**prfA, Peptide chain release factor 1 in Francisella tularensis**

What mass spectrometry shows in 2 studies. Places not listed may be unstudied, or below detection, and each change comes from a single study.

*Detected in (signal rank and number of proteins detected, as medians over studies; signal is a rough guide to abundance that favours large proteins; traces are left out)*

• cultured cells	rank 320 of 1300 (1 study)

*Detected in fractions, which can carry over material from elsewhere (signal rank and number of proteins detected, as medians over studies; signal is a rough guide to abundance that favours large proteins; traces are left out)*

• cultured cells, membranes	rank 320 of 1100 (1 study)

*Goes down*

• membrane-enriched fraction of Francisella tularensis subsp. novicida U112 cultures | lpxD1 null mutant vs wild type, both at 21 °C | 2.5× (n=3)
• membrane-enriched fraction of Francisella tularensis subsp. novicida U112 cultures | lpxD1 null mutant vs wild type, both at 25 °C | 2.6× (n=3)